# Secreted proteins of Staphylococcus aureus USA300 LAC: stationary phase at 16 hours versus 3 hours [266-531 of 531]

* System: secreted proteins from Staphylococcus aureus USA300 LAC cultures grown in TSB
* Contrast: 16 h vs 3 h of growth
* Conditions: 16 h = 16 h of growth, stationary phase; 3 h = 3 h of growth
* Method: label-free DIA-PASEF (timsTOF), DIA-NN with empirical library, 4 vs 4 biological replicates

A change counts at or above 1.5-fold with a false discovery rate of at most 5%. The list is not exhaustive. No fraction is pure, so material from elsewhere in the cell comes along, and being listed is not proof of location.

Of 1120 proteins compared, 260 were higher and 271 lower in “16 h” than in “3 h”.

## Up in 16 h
S1 motif domain-containing protein (SAUSA300_0858) [A0A0H2XF46]: 2.6x, 4/4 agree; Putative thioredoxin (SAUSA300_1690) [A0A0H2XGN7]: 2.6x, 4/4 agree; triacylglycerol lipase (SAUSA300_0320) [A0A0H2XI72]: 2.6x, 4/4 agree; Large ribosomal subunit protein bL9 (rplI) [Q2FKP1]: 2.6x, 4/4 agree; 4-hydroxy-tetrahydrodipicolinate synthase (dapA) [Q2FH43]: 2.6x, 4/4 agree; DUF3139 domain-containing protein (SAUSA300_2330) [A0A0H2XE91]: 2.6x, 4/4 agree; Putative arsenate reductase (SAUSA300_0790) [A0A0H2XJ60]: 2.6x, 4/4 agree; Scaffold protein Nfu/NifU N-terminal domain-containing protein (SAUSA300_1323) [A0A0H2XIM7]: 2.6x, 4/4 agree; UPF0223 protein SAUSA300_0997 (SAUSA300_0997) [Q2FHY3]: 2.6x, 4/4 agree; Pyrroline-5-carboxylate reductase (proC) [A0A0H2XGB3]: 2.6x, 4/4 agree; Antibacterial protein (SAUSA300_1067) [A0A0H2XHZ7]: 2.6x, 4/4 agree; Putative lipoprotein (SAUSA300_0079) [A0A0H2XFS1]: 2.6x, 4/4 agree; Molybdenum cofactor biosynthesis protein B (moaB) [A0A0H2XIY9]: 2.6x, 4/4 agree; Urocanate hydratase (hutU) [A0A0H2XDW3]: 2.5x, 4/4 agree; Glucosamine-6-phosphate isomerase (SAUSA300_1804) [A0A0H2XH52]: 2.5x, 4/4 agree; 3-hexulose-6-phosphate synthase (SAUSA300_0555) [Q2FJ70]: 2.5x, 4/4 agree; Toxin YoeB (SAUSA300_2352) [A0A0H2XJ67]: 2.5x, 4/4 agree.
nitric oxide dioxygenase (SAUSA300_0234) [A0A0H2XKK6]: 2.5x, 4/4 agree; YtxH domain-containing protein (SAUSA300_1788) [A0A0H2XJW7]: 2.5x, 4/4 agree; Uncharacterized protein (SAUSA300_2164) [A0A0H2XIL0]: 2.5x, 4/4 agree; Fructose-1,6-bisphosphatase class 3 (fbp) [Q2FDY9]: 2.5x, 2/2 agree; Peptidase, M20/M25/M40 family (SAUSA300_1460) [A0A0H2XFJ9]: 2.5x, 4/4 agree; Protein from nitrogen regulatory protein P-II (GLNB) family (SAUSA300_0460) [A0A0H2XH20]: 2.5x, 4/4 agree; NAD-dependent protein deacetylase (cobB) [A0A0H2XID9]: 2.5x, 2/2 agree; Isochorismatase family protein (SAUSA300_2580) [A0A0H2XFN8]: 2.5x, 4/4 agree; Amidohydrolase family protein (SAUSA300_2517) [A0A0H2XGH4]: 2.4x, 4/4 agree; Uncharacterized leukocidin-like protein 2 (SAUSA300_1975) [Q2FFA2]: 2.4x, 4/4 agree; Alcohol dehydrogenase, zinc-containing (SAUSA300_2147) [A0A0H2XIR0]: 2.4x, 4/4 agree; Uncharacterized protein (SAUSA300_1180) [A0A0H2XH27]: 2.4x, 4/4 agree; Global transcriptional regulator CodY (codY) [Q2FHI3]: 2.4x, 4/4 agree; HD domain protein (SAUSA300_2045) [A0A0H2XH61]: 2.3x, 3/3 agree; Alpha-amylase (SAUSA300_1456) [A0A0H2XEF0]: 2.3x, 4/4 agree; Betaine-aldehyde dehydrogenase (betB) [A0A0H2XH11]: 2.3x, 4/4 agree; Uracil-DNA glycosylase (ung) [Q2FJ62]: 2.3x, 4/4 agree.
High-affinity heme uptake system protein IsdE (isdE) [Q2FHU8]: 2.3x, 4/4 agree; Type II NADH:quinone oxidoreductase (SAUSA300_0841) [A0A0H2XK09]: 2.3x, 4/4 agree; Transcriptional regulator, MarR family (SAUSA300_2459) [A0A0H2XHV0]: 2.3x, 4/4 agree; Peptidase, M20/M25/M40 family (SAUSA300_0105) [A0A0H2XH30]: 2.3x, 4/4 agree; Uncharacterized protein SAUSA300_0205 (SAUSA300_0205) [Q2FK59]: 2.3x, 4/4 agree; Uncharacterized leukocidin-like protein 1 (SAUSA300_1974) [Q2FFA3]: 2.2x, 4/4 agree; UPF0342 protein SAUSA300_1795 (SAUSA300_1795) [Q2FFQ0]: 2.2x, 4/4 agree; Oligopeptide ABC transporter, ATP-binding protein (oppD) [A0A0H2XJ10]: 2.2x, 4/4 agree; Luciferase-like domain-containing protein (SAUSA300_0339) [A0A0H2XGT1]: 2.2x, 4/4 agree; Probable acetyl-CoA acyltransferase (SAUSA300_0355) [Q2FJQ9]: 2.2x, 4/4 agree; S-ribosylhomocysteine lyase (luxS) [Q2FEZ4]: 2.2x, 4/4 agree; Threonine synthase (thrC) [A0A0H2XH24]: 2.2x, 4/4 agree; Myeloperoxidase inhibitor SPIN (SAUSA300_0409) [A0A0H2XGR0]: 2.2x, 4/4 agree; Large ribosomal subunit protein bL20 (rplT) [Q2FG58]: 2.2x, 4/4 agree; Uncharacterized protein (SAUSA300_0664) [A0A0H2XK60]: 2.2x, 4/4 agree; DNA-3-methyladenine glycosidase (tag) [A0A0H2XEA5]: 2.2x, 4/4 agree; Putative endoribonuclease L-PSP (SAUSA300_0474) [A0A0H2XK95]: 2.2x, 4/4 agree.
Transcriptional regulator, GntR family (SAUSA300_0137) [A0A0H2XK05]: 2.2x, 4/4 agree; Succinate--CoA ligase [ADP-forming] subunit beta (sucC) [Q2FHJ3]: 2.2x, 4/4 agree; Uncharacterized protein (SAUSA300_1904) [A0A0H2XG38]: 2.2x, 4/4 agree; Transcriptional regulatory protein SrrA (srrA) [A0A0H2XI68]: 2.1x, 4/4 agree; Putative surface protein (SAUSA300_0883) [A0A0H2XIW0]: 2.1x, 4/4 agree; PepSY domain-containing protein (SAUSA300_1692) [A0A0H2XFE1]: 2.1x, 4/4 agree; Thiamine-binding protein domain-containing protein (SAUSA300_1184) [A0A0H2XG57]: 2.1x, 4/4 agree; Putative cell-division initiation protein (SAUSA300_1086) [A0A0H2XER6]: 2.1x, 4/4 agree; Transcriptional repressor, ArsR family (arsR) [A0A0H2XG84]: 2.1x, 4/4 agree; N5-carboxyaminoimidazole ribonucleotide mutase (purE) [A0A0H2XKD0]: 2.1x, 4/4 agree; Glutamate-1-semialdehyde 2,1-aminomutase 2 (hemL2) [Q2FFN1]: 2.1x, 4/4 agree; DUF2197 domain-containing protein (SAUSA300_1010) [A0A0H2XFM9]: 2x, 4/4 agree; FAD/NAD(P)-binding Rossmann fold Superfamily (SAUSA300_0394) [A0A0H2XHY2]: 2x, 4/4 agree; Mannitol-1-phosphate 5-dehydrogenase (mtlD) [Q2FEX4]: 2x, 4/4 agree; Glyoxalase family protein (SAUSA300_1458) [A0A0H2XE76]: 2x, 4/4 agree; Putative lipid kinase SAUSA300_0711 (SAUSA300_0711) [Q2FIR4]: 2x, 4/4 agree; Transcriptional regulator, Cro/CI family (SAUSA300_0803) [A0A0H2XGM4]: 2x, 4/4 agree.
Biofilm operon icaADBC HTH-type negative transcriptional regulator IcaR (tetR) [A0A0H2XEA4]: 2x, 4/4 agree; Putative dipeptidase SAUSA300_1697 (SAUSA300_1697) [Q2FFY7]: 2x, 4/4 agree; Transcriptional regulator, Fur family (SAUSA300_1448) [A0A0H2XGT2]: 2x, 4/4 agree; Transcriptional regulator SarA (sarA) [Q2FJ20]: 2x, 4/4 agree; Alkyl hydroperoxide reductase C (ahpC) [Q2FJN4]: 2x, 4/4 agree; Isocitrate dehydrogenase [NADP] (icd) [A0A0H2XHS2]: 2x, 4/4 agree; Formate dehydrogenase (SAUSA300_0179) [A0A0H2XFP0]: 2x, 4/4 agree; DNA-binding response regulator (SAUSA300_1798) [A0A0H2XHP5]: 2x, 4/4 agree; Peptidase T (pepT) [Q2FIP8]: 2x, 4/4 agree; DUF4889 domain-containing protein (SAUSA300_2328) [A0A0H2XJ64]: 2x, 4/4 agree; PhoH-like protein (phoH) [A0A0H2XI11]: 2x, 4/4 agree; Alpha-keto-acid decarboxylase (ipdC) [A0A0H2XEM7]: 2x, 4/4 agree; Thiamine-binding protein domain-containing protein (SAUSA300_1506) [A0A0H2XHN9]: 2x, 4/4 agree; Ribulose-phosphate 3-epimerase (rpe) [A0A0H2XGU0]: 1.9x, 3/3 agree; Phosphonate ABC transporter, phosphonate-binding protein (SAUSA300_0145) [A0A0H2XKE4]: 1.9x, 4/4 agree; Small ribosomal subunit protein uS9 (rpsI) [Q2FES2]: 1.9x, 4/4 agree; YtxH domain-containing protein (SAUSA300_1863) [A0A0H2XI52]: 1.9x, 4/4 agree.
Ribitol-5-phosphate cytidylyltransferase (tarI) [A0A0H2XIF7]: 1.9x, 4/4 agree; Ribonuclease Z (rnz) [Q2FGM9]: 1.9x, 4/4 agree; Signal recognition particle receptor FtsY (ftsY) [A0A0H2XJ83]: 1.9x, 4/4 agree; Putative 2-hydroxyacid dehydrogenase SAUSA300_2254 (SAUSA300_2254) [Q2FEI9]: 1.9x, 4/4 agree; Superoxide dismutase [Mn/Fe] 2 (sodM) [Q2FKC6]: 1.9x, 4/4 agree; Tryptophan--tRNA ligase (trpS) [A0A0H2XGX6]: 1.9x, 4/4 agree; UPF0154 protein SAUSA300_1240 (SAUSA300_1240) [A0A0H2XFT2]: 1.9x, 4/4 agree; YdhG-like domain-containing protein (SAUSA300_2394) [A0A0H2XKF5]: 1.9x, 4/4 agree; Adenylosuccinate lyase (purB) [Q2FFI7]: 1.9x, 4/4 agree; Copper-sensing transcriptional repressor CsoR (SAUSA300_2043) [A0A0H2XDN5]: 1.9x, 4/4 agree; Large ribosomal subunit protein uL15 (rplO) [Q2FEQ8]: 1.8x, 4/4 agree; Zinc metalloprotease (SAUSA300_1155) [A0A0H2XJD2]: 1.8x, 4/4 agree; Cysteine synthase (cysK) [A0A0H2XFQ3]: 1.8x, 4/4 agree; N5-carboxyaminoimidazole ribonucleotide synthase (purK) [A0A0H2XEX9]: 1.8x, 4/4 agree; FtsK/SpoIIIE family protein (SAUSA300_1687) [A0A0H2XK12]: 1.8x, 4/4 agree; Peroxide-responsive repressor PerR (perR) [Q2FFN4]: 1.8x, 4/4 agree; Thioredoxin (trxA) [Q2FHT6]: 1.8x, 4/4 agree.
Delta-aminolevulinic acid dehydratase (hemB) [A0A0H2XHM1]: 1.8x, 4/4 agree; Uncharacterized protein (SAUSA300_1304) [A0A0H2XH40]: 1.8x, 4/4 agree; SIS domain protein (SAUSA300_0556) [A0A0H2XGT0]: 1.8x, 4/4 agree; 6-phosphogluconate dehydrogenase, decarboxylating (gnd) [A0A0H2XGG1]: 1.8x, 4/4 agree; Isopentenyl-diphosphate delta-isomerase (fni) [Q2FEF1]: 1.8x, 4/4 agree; asparaginase (ansA) [A0A0H2XID0]: 1.7x, 4/4 agree; FMN-dependent NADH:quinone oxidoreductase (azoR) [Q2FK58]: 1.7x, 4/4 agree; Phosphate acetyltransferase (pta) [A0A0H2XHL4]: 1.7x, 4/4 agree; Putative NAD(P)H nitroreductase SAUSA300_2462 (SAUSA300_2462) [Q2FDY2]: 1.7x, 4/4 agree; Uncharacterized protein (SAUSA300_1003) [A0A0H2XJD9]: 1.7x, 4/4 agree; Uncharacterized hydrolase SAUSA300_2163 (SAUSA300_2163) [Q2FES9]: 1.7x, 4/4 agree; Ribosomal protein L7Ae (SAUSA300_1161) [A0A0H2XE67]: 1.7x, 4/4 agree; Uncharacterized protein (SAUSA300_1230) [A0A0H2XIS0]: 1.7x, 3/3 agree; Isoprenyl transferase (uppS) [A0A0H2XGF2]: 1.7x, 4/4 agree; Cytokinin riboside 5'-monophosphate phosphoribohydrolase (SAUSA300_0666) [A0A0H2XHT4]: 1.7x, 4/4 agree; NADPH-dependent oxidoreductase (nfrA) [Q2FJN3]: 1.6x, 4/4 agree; Cell division protein DivIB (divIB) [A0A0H2XHZ8]: 1.6x, 4/4 agree.
Cysteine--tRNA ligase (cysS) [Q2FJB0]: 1.6x, 4/4 agree; Primosomal protein DnaI (dnaI) [A0A0H2XJA9]: 1.6x, 4/4 agree; DNA-binding protein (SAUSA300_0383) [A0A0H2XIC4]: 1.6x, 4/4 agree; GMP reductase (guaC) [Q2FH96]: 1.6x, 4/4 agree; Ribosomal RNA large subunit methyltransferase H (rlmH) [Q2FKN2]: 1.6x, 4/4 agree; Ribosome-binding factor A (rbfA) [Q2FHG8]: 1.6x, 4/4 agree; Probable glycine dehydrogenase (decarboxylating) subunit 2 (gcvPB) [Q2FGI7]: 1.6x, 4/4 agree; Putative transcriptional regulator (SAUSA300_2259) [A0A0H2XHQ0]: 1.6x, 4/4 agree; Putative TrmH family tRNA/rRNA methyltransferase (SAUSA300_0517) [A0A0H2XIQ1]: 1.5x, 4/4 agree; Putative lipoprotein (SAUSA300_0377) [A0A0H2XHE2]: 1.5x, 4/4 agree; Triosephosphate isomerase (tpiA) [Q2FIL9]: 1.5x, 4/4 agree; Putative thioredoxin (SAUSA300_0789) [A0A0H2XHS5]: 1.5x, 4/4 agree; Porphobilinogen deaminase (hemC) [Q2FG66]: 1.5x, 4/4 agree.

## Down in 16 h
Sucrose-6-phosphate hydrolase (scrB) [A0A0H2XJW3]: 2.9x, 3/3 agree; Iron-regulated surface determinant protein H (isdH) [Q2FG07]: 2.9x, 4/4 agree; Type VII secretion system extracellular protein A (esxA) [A0A0H2XI99]: 2.9x, 4/4 agree; Clumping factor B (clfB) [A0A0H2XHK2]: 2.9x, 4/4 agree; EVE domain-containing protein (SAUSA300_2094) [A0A0H2XHA0]: 2.8x, 2/2 agree; Putative exotoxin 3 (SAUSA300_1061) [A0A0H2XFZ1]: 2.8x, 2/2 agree; UvrABC system protein A (uvrA) [A0A0H2XF85]: 2.8x, 4/4 agree; Uncharacterized protein (SAUSA300_1118) [A0A0H2XG62]: 2.8x, 3/3 agree; Large ribosomal subunit protein uL1 (rplA) [Q2FJA2]: 2.8x, 4/4 agree; Acetyltransferase, GNAT family (SAUSA300_2505) [A0A0H2XFS5]: 2.8x, 3/3 agree; Protein DltD (dltD) [A0A0H2XH34]: 2.8x, 4/4 agree; ABC transporter, ATP-binding protein (SAUSA300_2357) [A0A0H2XDP9]: 2.8x, 2/2 agree; Probable manganese-dependent inorganic pyrophosphatase (ppaC) [Q2FFH6]: 2.7x, 4/4 agree; Truncated FmtB protein (fmtB) [A0A0H2XHS1]: 2.7x, 4/4 agree; Iron compound ABC transporter, iron compound-binding protein (SAUSA300_2235) [A0A0H2XFG0]: 2.7x, 4/4 agree; ABC transporter, permease protein (SAUSA300_2358) [A0A0H2XGB6]: 2.7x, 4/4 agree; Large ribosomal subunit protein bL21 (rplU) [Q2FG80]: 2.7x, 4/4 agree; Protein translocase subunit SecY (secY) [A0A0H2XIA9]: 2.7x, 2/2 agree; Small ribosomal subunit protein uS4 (rpsD) [Q2FG18]: 2.7x, 4/4 agree; Lipoyl synthase (lipA) [Q2FIE9]: 2.7x, 4/4 agree; Putative Pyridine nucleotide-disulphide oxidoreductase (SAUSA300_0576) [A0A0H2XJ58]: 2.7x, 2/2 agree; Probable transglycosylase IsaA (isaA) [Q2FDT8]: 2.6x, 4/4 agree; CBS domain pair protein (SAUSA300_1524) [A0A0H2XEM9]: 2.6x, 2/2 agree; FeS assembly ATPase SufC (sufC) [A0A0H2XG15]: 2.6x, 3/3 agree; Uridine kinase (udk) [Q2FGB5]: 2.6x, 4/4 agree; Cell division protein SepF (sepF) [Q2FHP8]: 2.6x, 4/4 agree; Chitinase-related protein (SAUSA300_0964) [A0A0H2XED4]: 2.6x, 4/4 agree; Leukotoxin LukD (lukD) [A0A0H2XFN4]: 2.5x, 4/4 agree.
Elongation factor 4 (lepA) [Q2FGD9]: 2.5x, 2/2 agree; CAP domain-containing protein (SAUSA300_1236) [A0A0H2XEI1]: 2.5x, 4/4 agree; Uncharacterized protein (SAUSA300_1665) [A0A0H2XIX0]: 2.5x, 4/4 agree; Probable cell wall hydrolase LytN (lytN) [A0A0H2XJK7]: 2.5x, 4/4 agree; Peptidase, M16 family (SAUSA300_1172) [A0A0H2XHJ8]: 2.5x, 2/2 agree; Translation initiation factor IF-2 (infB) [Q2FHG9]: 2.5x, 4/4 agree; tRNA (Adenine-N(1))-methyltransferase (SAUSA300_1520) [A0A0H2XE57]: 2.5x, 2/2 agree; Phosphoribosylformylglycinamidine synthase subunit PurL (purL) [Q2FI09]: 2.5x, 4/4 agree; UDP-N-acetylglucosamine--N-acetylmuramyl-(pentapeptide) pyrophosphoryl-undecaprenol N-acetylglucosamine transferase (murG) [Q2FH20]: 2.5x, 3/3 agree; Lysine--tRNA ligase (lysS) [Q2FJC3]: 2.5x, 4/4 agree; Aminotransferase (SAUSA300_0952) [A0A0H2XFA8]: 2.5x, 3/3 agree; Pyruvate kinase (pyk) [Q2FG40]: 2.5x, 4/4 agree; MutT/nudix family protein (SAUSA300_1624) [A0A0H2XGI9]: 2.4x, 3/3 agree; Farnesyl diphosphate synthase (SAUSA300_1470) [A0A0H2XF90]: 2.4x, 2/2 agree; Endoribonuclease MazF (SAUSA300_1971) [A0A0H2XJC8]: 2.4x, 2/2 agree; Type VII secretion system extracellular protein D (esxD) [A0A0H2XDF9]: 2.4x, 4/4 agree; Type VII secretion system extracellular protein B (esxB) [A0A0H2XIE9]: 2.4x, 4/4 agree; Sigma-B regulation protein (rsbU) [A0A0H2XH68]: 2.4x, 2/2 agree; Tetrapyrrole methylase family protein (SAUSA300_0483) [A0A0H2XGV2]: 2.4x, 2/2 agree; Manganese transport regulator (SAUSA300_0621) [A0A0H2XHK6]: 2.4x, 3/3 agree; Pur operon repressor (purR) [A0A0H2XHX4]: 2.4x, 2/2 agree; Leukotoxin LukE (lukE) [A0A0H2XJW6]: 2.4x, 4/4 agree; Acetyltransferase, GNAT family (SAUSA300_1312) [A0A0H2XFM8]: 2.3x, 3/3 agree; Putative hemin transport system permease protein HrtB (SAUSA300_0308) [A0A0H2XFL7]: 2.3x, 2/2 agree; Putative lipoprotein (SAUSA300_0175) [A0A0H2XJJ1]: 2.3x, 4/4 agree; D-lactate dehydrogenase (ddh) [A0A0H2XH62]: 2.3x, 4/4 agree; Multifunctional fusion protein (secF) [A0A0H2XF56]: 2.3x, 3/3 agree; Inosine-5'-monophosphate dehydrogenase (guaB) [Q2FJM6]: 2.3x, 4/4 agree.
Ribosomal RNA small subunit methyltransferase H (rsmH) [Q2FHQ8]: 2.3x, 4/4 agree; Iron-regulated surface determinant protein A (isdA) [Q2FHV1]: 2.3x, 4/4 agree; ABC transporter, ATP-binding protein (SAUSA300_0630) [A0A0H2XKC5]: 2.3x, 2/2 agree; Putative formate dehydrogenase SAUSA300_2258 (SAUSA300_2258) [Q2FEI5]: 2.3x, 4/4 agree; Recombination protein RecR (recR) [Q2FJG2]: 2.3x, 4/4 agree; Ribosomal silencing factor RsfS (rsfS) [A0A0H2XFH1]: 2.3x, 4/4 agree; UDP-N-acetylglucosamine 1-carboxyvinyltransferase (murA) [A0A0H2XGP3]: 2.3x, 4/4 agree; Penicillin-binding protein 4 (pbp4) [A0A0H2XG19]: 2.3x, 2/2 agree; DNA-binding protein (SAUSA300_0146) [A0A0H2XIB8]: 2.2x, 4/4 agree; Ribose-phosphate pyrophosphokinase (prs) [A0A0H2XHB4]: 2.2x, 4/4 agree; Chemotaxis inhibitory protein (chp) [Q2FFF7]: 2.2x, 4/4 agree; Alkaline phosphatase (phoB) [A0A0H2XDP3]: 2.2x, 4/4 agree; DNA gyrase subunit A (gyrA) [Q2FKQ0]: 2.2x, 4/4 agree; ATP synthase gamma chain (atpG) [A0A0H2XEM3]: 2.2x, 4/4 agree; Putative exotoxin 1 (SAUSA300_1059) [A0A0H2XFZ2]: 2.2x, 2/2 agree; Regulatory protein MsrR (msrR) [A0A0H2XFY1]: 2.2x, 4/4 agree; Extracellular matrix-binding protein ebh (ebh) [Q2FH04]: 2.2x, 4/4 agree; Biotin carboxylase (accC) [A0A0H2XG70]: 2.2x, 3/3 agree; Sortase (srtA) [A0A0H2XJ22]: 2.2x, 4/4 agree; 5'-nucleotidase, lipoprotein e(P4) family (SAUSA300_0307) [A0A0H2XKC1]: 2.1x, 4/4 agree; Large ribosomal subunit protein uL11 (rplK) [Q2FJA3]: 2.1x, 4/4 agree; Serine-aspartate repeat-containing protein C (sdrC) [Q2FJ79]: 2.1x, 3/3 agree; AcrB/AcrD/AcrF family protein (SAUSA300_2213) [A0A0H2XER4]: 2.1x, 4/4 agree; Teichoic acid D-alanine hydrolase (fmt) [A0A0H2XFP5]: 2.1x, 4/4 agree; Hydrolase, haloacid dehalogenase-like family (SAUSA300_1229) [A0A0H2XJP7]: 2x, 4/4 agree; Peptidase M16 C-terminal domain-containing protein (SAUSA300_1171) [A0A0H2XFU3]: 2x, 4/4 agree; Efem/EfeO family lipoprotein (SAUSA300_0344) [Q2FJS0]: 2x, 4/4 agree; Large ribosomal subunit protein uL10 (rplJ) [Q2FJA1]: 2x, 4/4 agree.
Transcription termination/antitermination protein NusA (nusA) [A0A0H2XEX6]: 2x, 4/4 agree; Ribonuclease J 2 (rnj2) [Q2FHG3]: 2x, 4/4 agree; Large ribosomal subunit protein uL4 (rplD) [Q2FEP0]: 2x, 4/4 agree; DUF4097 domain-containing protein (SAUSA300_1906) [A0A0H2XF63]: 2x, 2/2 agree; Uncharacterized protein (SAUSA300_1440) [A0A0H2XET3]: 2x, 4/4 agree; lipoate--protein ligase (SAUSA300_0930) [A0A0H2XFJ1]: 2x, 3/3 agree; Small ribosomal subunit protein uS3 (rpsC) [Q2FEP5]: 1.9x, 4/4 agree; Pyridoxal 5'-phosphate synthase subunit PdxT (pdxT) [Q2FJC0]: 1.9x, 4/4 agree; Acetate kinase (ackA) [Q2FG27]: 1.9x, 4/4 agree; ATP synthase subunit beta (atpD) [Q2FF24]: 1.9x, 4/4 agree; Small ribosomal subunit protein uS5 (rpsE) [Q2FEQ6]: 1.9x, 4/4 agree; Iron compound ABC transporter, iron compound-binding protein SirA (sirA) [A0A0H2XHK0]: 1.9x, 4/4 agree; Acetyl-coenzyme A carboxylase carboxyl transferase subunit alpha (accA) [Q2FG38]: 1.9x, 4/4 agree; D-alanine aminotransferase (dat) [A0A0H2XHU6]: 1.9x, 4/4 agree; Serine-aspartate repeat-containing protein D (sdrD) [Q2FJ78]: 1.9x, 4/4 agree; Redox-sensing transcriptional repressor Rex (rex) [Q2FF78]: 1.9x, 4/4 agree; Acid sugar phosphatase (nagD) [Q2FIE5]: 1.9x, 4/4 agree; ATP-dependent zinc metalloprotease FtsH (ftsH) [A0A0H2XGW5]: 1.8x, 4/4 agree; 5'-nucleotidase family protein (SAUSA300_0025) [A0A0H2XI02]: 1.8x, 4/4 agree; Large ribosomal subunit protein uL23 (rplW) [Q2FEP1]: 1.8x, 4/4 agree; Beta-ketoacyl-[acyl-carrier-protein] synthase III (fabH) [Q2FI93]: 1.8x, 4/4 agree; GTP cyclohydrolase FolE2 (folE2) [Q2FJ74]: 1.8x, 4/4 agree; N-acetylmuramoyl-L-alanine amidase domain protein (SAUSA300_2579) [A0A0H2XI01]: 1.8x, 4/4 agree; Serine-aspartate repeat family protein, SdrH (sdrH) [A0A0H2XFX3]: 1.8x, 4/4 agree; Large ribosomal subunit protein uL5 (rplE) [Q2FEQ1]: 1.8x, 4/4 agree; Dephospho-CoA kinase (coaE) [Q2FG49]: 1.8x, 4/4 agree; Uncharacterized protein (SAUSA300_0579) [A0A0H2XH53]: 1.8x, 4/4 agree; Putative pyruvate, phosphate dikinase regulatory protein (SAUSA300_1523) [Q2FGG0]: 1.7x, 3/3 agree.
Iron-regulated surface determinant protein C (isdC) [Q2FHV0]: 1.7x, 4/4 agree; Aspartyl/glutamyl-tRNA(Asn/Gln) amidotransferase subunit B (gatB) [Q2FFJ6]: 1.7x, 4/4 agree; Probable quinol oxidase subunit 2 (qoxA) [Q2FI17]: 1.7x, 4/4 agree; Staphopain A (SAUSA300_1890) [A0A0H2XEH7]: 1.7x, 4/4 agree; Putative lipoprotein (SAUSA300_1106) [A0A0H2XF17]: 1.7x, 4/4 agree; Glutamyl-tRNA(Gln) amidotransferase subunit A (gatA) [Q2FFJ5]: 1.7x, 4/4 agree; Queuine tRNA-ribosyltransferase (tgt) [Q2FG88]: 1.7x, 4/4 agree; Tyrosine--tRNA ligase (tyrS) [Q2FG09]: 1.7x, 4/4 agree; Putative oxidoreductase (SAUSA300_0329) [A0A0H2XG46]: 1.7x, 4/4 agree; Pyruvate ferredoxin oxidoreductase, beta subunit (SAUSA300_1183) [A0A0H2XFW0]: 1.7x, 4/4 agree; Oligopeptide permease, peptide-binding protein (opp-1A) [A0A0H2XH66]: 1.7x, 4/4 agree; Zinc metallopeptidase (SAUSA300_1351) [A0A0H2XI83]: 1.7x, 3/3 agree; Lipoteichoic acid synthase (ltaS) [Q2FIS2]: 1.7x, 4/4 agree; Pyruvate oxidase (cidC) [A0A0H2XGE9]: 1.6x, 4/4 agree; Peptide ABC transporter, peptide-binding protein (SAUSA300_0073) [A0A0H2XIR7]: 1.6x, 3/3 agree; Phosphoglucosamine mutase (glmM) [Q2FEX1]: 1.6x, 4/4 agree; ATP synthase subunit delta (atpH) [Q2FF21]: 1.6x, 4/4 agree; Aerobic glycerol-3-phosphate dehydrogenase (glpD) [Q2FHD8]: 1.6x, 4/4 agree; Probable cell wall amidase LytH (lytH) [Q2FG95]: 1.6x, 4/4 agree; Histidine--tRNA ligase (hisS) [Q2FG96]: 1.6x, 4/4 agree; Putative lipoprotein (SAUSA300_0992) [A0A0H2XIX8]: 1.5x, 4/4 agree; 33 kDa chaperonin (hslO) [Q2FJC9]: 1.5x, 4/4 agree.